**D-lactate dehydrogenase (ldhA), Pseudomonas putida**

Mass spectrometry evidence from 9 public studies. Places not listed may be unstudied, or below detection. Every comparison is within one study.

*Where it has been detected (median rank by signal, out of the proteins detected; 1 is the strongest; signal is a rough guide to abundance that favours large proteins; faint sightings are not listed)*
cultured cells — #1000 of 2000 (8 studies, middle half 960 to 1300)

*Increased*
p-coumarate added to D-alanine and L-malate vs D-alanine and L-malate alone — engineered Pseudomonas putida KT2440 strain grown in M9 minimal medium — 2.9-fold (n=3)
48 h vs 8 h in deepwell plates — Pseudomonas putida KT2440 engineered strain 2595 — 1.7-fold (n=3)
48 h vs 8 h in tubes — Pseudomonas putida KT2440 engineered strain 2595 — 2.3-fold (n=3)

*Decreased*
L-malate added to D-alanine vs D-alanine alone — engineered Pseudomonas putida KT2440 strain grown in M9 minimal medium — 3.5-fold (n=3)
isoprenol vs no isoprenol — Pseudomonas putida KT2440 strain HGL0496 cultured in M9 glucose medium — 4-fold (n=3)
isoprenol vs no isoprenol — Pseudomonas putida KT2440 strain HGL0500 cultured in M9 glucose medium — 5.4-fold (n=3)
isoprenol vs no isoprenol — Pseudomonas putida KT2440 strain HGL0640 cultured in M9 glucose medium — 4.5-fold (n=3)